## Sialic acid-binding Ig-like lectin 10 (Siglec10) in Mus musculus

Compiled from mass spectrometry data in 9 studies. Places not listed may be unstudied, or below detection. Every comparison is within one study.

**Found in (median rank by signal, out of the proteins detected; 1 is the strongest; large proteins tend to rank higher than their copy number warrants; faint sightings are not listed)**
* B cells [rank 2600 of 6800 (2 studies, 2200 to 3000)]
* spleen B cells [rank 2500 of 5900 (2 studies, 2200 to 2700)]
* marginal zone B cells [rank 2800 of 4900 (1 study)]
* splenic marginal zone B cells [rank 2800 of 4900 (1 study)]
* activated B cells [rank 4300 of 7800 (2 studies, 4100 to 4500)]
* spleen [rank 5400 of 8600 (3 studies, 4400 to 5900)]

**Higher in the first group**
* 4 weeks vs 1 week of age — spleen of C57BL/6J mice — 2.3x (n=10)

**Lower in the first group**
* LPS + IL-4 stimulation vs naive — primary B cells from mouse lymph nodes, activated in culture — 7.4x (n=3)
* activated vs naive — primary B cells from mouse lymph nodes — 2.9x (n=3)
* LPS and IL-4 (24 h) vs naive — CD19+ B cells sorted from lymph nodes of adult C57BL/6 mice — 3.5x (n=3)
* TLR9 ligand added vs none, in wild-type B cells stimulated with anti-IgM and anti-CD40 — splenic CD23+ B cells from mice, purified and stimulated in vitro — 2x (n=4)
* TLR9 ligand added vs none, in Rock1 knockout B cells stimulated with anti-IgM and anti-CD40 — splenic CD23+ B cells from mice, purified and stimulated in vitro — 1.8x (n=4)
* anti-CD40 (40 h) vs naive — B cells purified from lymph nodes of adult C57BL/6 mice — 1.6x (n=3)
* anti-CD40 + IL-4 (40 h) vs naive — B cells purified from lymph nodes of adult C57BL/6 mice — 3.4x (n=3)
* anti-IgM (40 h) vs naive — B cells purified from lymph nodes of adult C57BL/6 mice — 2.4x (n=3)
* anti-IgM + anti-CD40 (40 h) vs naive — B cells purified from lymph nodes of adult C57BL/6 mice — 4.7x (n=3); this study has 2 more such comparisons
* bispecific anti-sclerostin/DKK1 antibody vs vehicle, in chronic kidney disease mice — tibial bone marrow of adult male C57BL/6JCrl mice — 1.6x (n=5)
* cholesterol-free vs normal medium, both LPS + IL-4 — splenic B cells from adult C57BL/6J mice — 1.9x (n=4)